MRPL15 (Large ribosomal subunit protein uL15m), Gallus gallus

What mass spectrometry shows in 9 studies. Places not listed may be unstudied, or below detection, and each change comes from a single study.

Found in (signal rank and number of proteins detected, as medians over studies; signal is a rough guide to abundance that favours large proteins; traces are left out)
  midbrain; no. 610 of 5800 (1 study)
  liver; no. 1400 of 5300 (1 study)
  chondrogenic micromass culture; no. 1600 of 5900 (1 study)
  DF-1 cells; no. 1300 of 2800 (1 study)
  DT40 cells; no. 1700 of 5100 (2 studies, 1400 to 2100)
  bursa of Fabricius (Gallus gallus with Reticuloendotheliosis virus); no. 1900 of 5600 (1 study)
  DF-1 cells (Gallus gallus with Infectious bursal disease virus); no. 1400 of 2900 (1 study)
  brain; no. 3200 of 6300 (1 study)

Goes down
  chondrogenic micromass cultures from chicken embryonic limb bud chondroprogenitor cells; day 15 vs day 1 of chondrogenic culture: 4.6x (n=3)
  chondrogenic micromass cultures from chicken embryonic limb bud chondroprogenitor cells; day 6 vs day 1 of chondrogenic culture: 3.3x (n=3)

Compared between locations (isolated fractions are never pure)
  Gallus gallus embryo cells; migrasomes (trypsin) vs cell body: 2.3x higher (n=2)